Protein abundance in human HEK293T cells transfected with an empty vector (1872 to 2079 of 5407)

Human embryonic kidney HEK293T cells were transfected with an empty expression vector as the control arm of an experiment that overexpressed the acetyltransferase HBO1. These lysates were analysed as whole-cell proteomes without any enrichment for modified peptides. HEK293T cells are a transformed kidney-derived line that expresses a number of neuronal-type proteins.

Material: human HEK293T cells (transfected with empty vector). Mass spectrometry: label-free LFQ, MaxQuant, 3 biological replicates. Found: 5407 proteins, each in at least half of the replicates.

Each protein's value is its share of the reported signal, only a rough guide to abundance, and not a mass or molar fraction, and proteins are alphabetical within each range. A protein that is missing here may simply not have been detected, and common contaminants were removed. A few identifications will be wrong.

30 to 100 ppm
ABHD14B, Putative protein-lysine deacylase ABHD14B
ACADSB, Short/branched chain specific acyl-CoA dehydrogenase, mitochondrial
ACAP2, Arf-GAP with coiled-coil, ANK repeat and PH domain-containing protein 2
ACOT13, Acyl-coenzyme A thioesterase 13
ADK, Adenosine kinase
ADNP, Activity-dependent neuroprotector homeobox protein
AGFG1, Arf-GAP domain and FG repeat-containing protein 1
AKAP17A, A-kinase anchor protein 17A
AKAP8L, A-kinase anchor protein 8-like
AKR7A2, Aflatoxin B1 aldehyde reductase member 2
ALDH5A1, Succinate-semialdehyde dehydrogenase, mitochondrial
ALDH6A1, Methylmalonate-semialdehyde/malonate-semialdehyde dehydrogenase [acylating], mitochondrial
AMOT, Angiomotin
ANKFY1, Rabankyrin-5
ARF6, ADP-ribosylation factor 6
ARIH1, E3 ubiquitin-protein ligase ARIH1
ATP6V1E1, V-type proton ATPase subunit E 1
ATXN2, Ataxin-2
BID, BH3-interacting domain death agonist
BUD31, Protein BUD31 homolog
C8orf33, UPF0488 protein C8orf33
CAMK2G, Calcium/calmodulin-dependent protein kinase type II subunit gamma
CAT, Catalase
CCDC43, Coiled-coil domain-containing protein 43
CD81, CD81 antigen
CDH2, Cadherin-2
CDK5, Cyclin-dependent kinase 5
CGGBP1, CGG triplet repeat-binding protein 1
CHMP2B, Charged multivesicular body protein 2b
CKAP2, Cytoskeleton-associated protein 2
CMAS, N-acylneuraminate cytidylyltransferase
COA4, Cytochrome c oxidase assembly factor 4 homolog, mitochondrial
COMMD8, COMM domain-containing protein 8
CORO7, Coronin-7
CPSF3, Cleavage and polyadenylation specificity factor subunit 3
CREB1, Cyclic AMP-responsive element-binding protein 1
CRK, Adapter molecule crk
CRYZL1, Quinone oxidoreductase-like protein 1
CTSD, Cathepsin D
CWC27, Spliceosome-associated protein CWC27 homolog
CYB5R1, NADH-cytochrome b5 reductase 1
DAP3, Small ribosomal subunit protein mS29
DCAF7, DDB1- and CUL4-associated factor 7
DDI2, Protein DDI1 homolog 2
DDX20, Probable ATP-dependent RNA helicase DDX20
DDX27, Probable ATP-dependent RNA helicase DDX27
DDX41, Probable ATP-dependent RNA helicase DDX41
DDX47, Probable ATP-dependent RNA helicase DDX47
DHX57, Putative ATP-dependent RNA helicase DHX57
DNAAF5, Dynein axonemal assembly factor 5
DNTTIP2, Deoxynucleotidyltransferase terminal-interacting protein 2
DOCK7, Dedicator of cytokinesis protein 7
DPH5, Diphthine methyl ester synthase
DRG2, Developmentally-regulated GTP-binding protein 2
DSG2, Desmoglein-2
ECI2, Enoyl-CoA delta isomerase 2
EDC3, Enhancer of mRNA-decapping protein 3
EIF2B5, Translation initiation factor eIF2B subunit epsilon
ELAC2, Zinc phosphodiesterase ELAC protein 2
ELMOD2, ELMO domain-containing protein 2
EMC3, ER membrane protein complex subunit 3
EXOSC1, Exosome complex component CSL4
FAF1, FAS-associated factor 1
FANCI, Fanconi anemia group I protein
FCSK, L-fucose kinase
FIP1L1, Pre-mRNA 3'-end-processing factor FIP1
FKBP5, Peptidyl-prolyl cis-trans isomerase FKBP5
FKBPL, FK506-binding protein-like
FLII, Protein flightless-1 homolog
FOXK1, Forkhead box protein K1
FTH1, Ferritin heavy chain
GAA, Lysosomal alpha-glucosidase
GINS1, DNA replication complex GINS protein PSF1
GINS3, DNA replication complex GINS protein PSF3
GNAS, Guanine nucleotide-binding protein G(s) subunit alpha isoforms XLas
GNG5, Guanine nucleotide-binding protein G(I)/G(S)/G(O) subunit gamma-5
GNL1, Guanine nucleotide-binding protein-like 1
GOPC, Golgi-associated PDZ and coiled-coil motif-containing protein
GTF2F1, General transcription factor IIF subunit 1
GUK1, Guanylate kinase
GYS1, Glycogen [starch] synthase, muscle
HECTD1, E3 ubiquitin-protein ligase HECTD1
HIKESHI, Protein Hikeshi
HINT2, Adenosine 5'-monophosphoramidase HINT2
IQGAP2, Ras GTPase-activating-like protein IQGAP2
IST1, IST1 homolog
ISYNA1, Inositol-3-phosphate synthase 1
LAGE3, EKC/KEOPS complex subunit LAGE3
LAMTOR5, Ragulator complex protein LAMTOR5
LGALSL, Galectin-related protein
LRCH4, Leucine-rich repeat and calponin homology domain-containing protein 4
LSM7, U6 snRNA-associated Sm-like protein LSm7
LZTFL1, Leucine zipper transcription factor-like protein 1
MBD3, Methyl-CpG-binding domain protein 3
MED15, Mediator of RNA polymerase II transcription subunit 15
MMTAG2, Multiple myeloma tumor-associated protein 2
MOV10, Helicase MOV-10
MPC2, Mitochondrial pyruvate carrier 2
MRPL20, Large ribosomal subunit protein bL20m
MRPL3, Large ribosomal subunit protein uL3m
MRPL57, Large ribosomal subunit protein mL63
MRPS16, Small ribosomal subunit protein bS16m
MRPS25, Small ribosomal subunit protein mS25
MRPS27, Small ribosomal subunit protein mS27
MTA1, Metastasis-associated protein MTA1
MTX2, Metaxin-2
NCBP2, Nuclear cap-binding protein subunit 2
NCOA5, Nuclear receptor coactivator 5
NDC80, Kinetochore protein NDC80 homolog
NDUFB10, NADH dehydrogenase [ubiquinone] 1 beta subcomplex subunit 10
NDUFB3, NADH dehydrogenase [ubiquinone] 1 beta subcomplex subunit 3
NDUFB6, NADH dehydrogenase [ubiquinone] 1 beta subcomplex subunit 6
NDUFS8, NADH dehydrogenase [ubiquinone] iron-sulfur protein 8, mitochondrial
NDUFV1, NADH dehydrogenase [ubiquinone] flavoprotein 1, mitochondrial
NENF, Neudesin
NIPSNAP2, Protein NipSnap homolog 2
NNT, NAD(P) transhydrogenase, mitochondrial
NOL9, Polynucleotide 5'-hydroxyl-kinase NOL9
NPTN, Neuroplastin
NUBP2, Cytosolic Fe-S cluster assembly factor NUBP2
NUDT11/NUDT10, Diphosphoinositol polyphosphate phosphohydrolase 3-beta
NUDT15, Nucleotide triphosphate diphosphatase NUDT15
NUP214, Nuclear pore complex protein Nup214
NUP85, Nuclear pore complex protein Nup85
NXF1, Nuclear RNA export factor 1
OGFOD1, Prolyl 3-hydroxylase OGFOD1
P3H1, Prolyl 3-hydroxylase 1
PBRM1, Protein polybromo-1
PCYOX1, Prenylcysteine oxidase 1
PDXP, Chronophin
PEA15, Astrocytic phosphoprotein PEA-15
PEX19, Peroxisomal biogenesis factor 19
PHF14, PHD finger protein 14
PITPNA, Phosphatidylinositol transfer protein alpha isoform
PKN2, Serine/threonine-protein kinase N2
PLAA, Phospholipase A-2-activating protein
PMVK, Phosphomevalonate kinase
POLA2, DNA polymerase alpha subunit B
POLD2, DNA polymerase delta subunit 2
PPHLN1, Periphilin-1
PPME1, Protein phosphatase methylesterase 1
PPP1R14B, Protein phosphatase 1 regulatory subunit 14B
PPP2R1B, Serine/threonine-protein phosphatase 2A 65 kDa regulatory subunit A beta isoform
PQBP1, Polyglutamine-binding protein 1
PRPF3, U4/U6 small nuclear ribonucleoprotein Prp3
PRPF31, U4/U6 small nuclear ribonucleoprotein Prp31
PRPF38A, Pre-mRNA-splicing factor 38A
PSME2, Proteasome activator complex subunit 2
QDPR, Dihydropteridine reductase
QTRT1, Queuine tRNA-ribosyltransferase catalytic subunit 1
RAB9A, Ras-related protein Rab-9A
RBBP6, E3 ubiquitin-protein ligase RBBP6
RBM15, RNA-binding protein 15
RBM26, RNA-binding protein 26
RBM34, RNA-binding protein 34
RDH11, Retinol dehydrogenase 11
RNASEH2C, Ribonuclease H2 subunit C
RNF126, E3 ubiquitin-protein ligase RNF126
RPIA, Ribose-5-phosphate isomerase
RTCA, RNA 3'-terminal phosphate cyclase
RTF1, RNA polymerase-associated protein RTF1 homolog
RUFY1, RUN and FYVE domain-containing protein 1
SAAL1, Protein SAAL1
SAFB2, Scaffold attachment factor B2
SART1, U4/U6.U5 tri-snRNP-associated protein 1
SATB2, DNA-binding protein SATB2
SCAF8, SR-related and CTD-associated factor 8
SCML2, Sex comb on midleg-like protein 2
SDHC, Succinate dehydrogenase cytochrome b560 subunit, mitochondrial
SEC62, Translocation protein SEC62
SEH1L, Nucleoporin SEH1
SEPTIN8, Septin-8
SNX6, Sorting nexin-6
SPC24, Kinetochore protein Spc24
SPCS1, Signal peptidase complex subunit 1
SPCS3, Signal peptidase complex subunit 3
SSU72, RNA polymerase II subunit A C-terminal domain phosphatase SSU72
STT3B, Dolichyl-diphosphooligosaccharide--protein glycosyltransferase subunit STT3B
STX4, Syntaxin-4
STX7, Syntaxin-7
TACO1, Translational activator of cytochrome c oxidase 1
TBRG4, FAST kinase domain-containing protein 4
TFCP2, Alpha-globin transcription factor CP2
TIMM8B, Mitochondrial import inner membrane translocase subunit Tim8 B
TMED3, Transmembrane emp24 domain-containing protein 3
TNPO3, Transportin-3
TOR1AIP2, Torsin-1A-interacting protein 2
TP53RK, EKC/KEOPS complex subunit TP53RK
TRIP13, Pachytene checkpoint protein 2 homolog
TRMT61A, tRNA (adenine(58)-N(1))-methyltransferase catalytic subunit TRMT61A
TSG101, Tumor susceptibility gene 101 protein
TTC4, Tetratricopeptide repeat protein 4
TXN2, Thioredoxin, mitochondrial
TXNRD2, Thioredoxin reductase 2, mitochondrial
UBE2A, Ubiquitin-conjugating enzyme E2 A
UHRF1, E3 ubiquitin-protein ligase UHRF1
UPF3B, Regulator of nonsense transcripts 3B
UTP15, U3 small nucleolar RNA-associated protein 15 homolog
WBP2, WW domain-binding protein 2
WDR44, WD repeat-containing protein 44
WDR6, tRNA (34-2'-O)-methyltransferase regulator WDR6
XPNPEP1, Xaa-Pro aminopeptidase 1
XRCC1, DNA repair protein XRCC1
YKT6, Synaptobrevin homolog YKT6
ZC3H14, Zinc finger CCCH domain-containing protein 14
ZFR, Zinc finger RNA-binding protein
ZMPSTE24, CAAX prenyl protease 1 homolog
ZW10, Centromere/kinetochore protein zw10 homolog